== Sedoheptulose bisphosphate ==

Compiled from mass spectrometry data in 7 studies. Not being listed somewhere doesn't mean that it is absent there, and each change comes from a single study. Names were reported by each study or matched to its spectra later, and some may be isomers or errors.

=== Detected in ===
infected red blood cells (Plasmodium falciparum with Homo sapiens) — 4 studies
HT-1080 cells (Homo sapiens) — 1 study
stress erythroid progenitors (Mus musculus) — 1 study
cultured cells (Plasmodium falciparum) — 1 study

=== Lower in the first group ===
human HT1080 cells | ML162 (10 µM, 2 h) vs DMSO | 1.9-fold (n=3)